# Hao FMN hydroxy acid dehydrogenase domain-containing protein in Drosophila melanogaster

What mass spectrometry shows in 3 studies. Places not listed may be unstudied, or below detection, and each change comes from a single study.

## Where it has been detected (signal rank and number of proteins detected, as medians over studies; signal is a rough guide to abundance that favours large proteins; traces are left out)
• prepupa  #1600 of 6900 (1 study)
• testis  #2600 of 5700 (1 study)

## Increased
• P. entomophila infection (6 h) vs uninfected, in dissected guts of adult male Drosophila melanogaster: 1.8-fold (n=5)
• P. entomophila infection (16 h) vs uninfected, in dissected guts of adult male Drosophila melanogaster: 1.6-fold (n=5)